Title: Os09g0454600, Os09g0454600 protein in Oryza sativa

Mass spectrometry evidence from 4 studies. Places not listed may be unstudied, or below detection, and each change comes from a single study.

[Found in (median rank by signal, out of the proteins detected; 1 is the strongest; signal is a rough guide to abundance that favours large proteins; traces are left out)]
seed; no. 1800 of 6000 (1 study)
leaf; no. 2000 of 7500 (3 studies, 1300 to 2300)
seedling; no. 2000 of 4200 (1 study)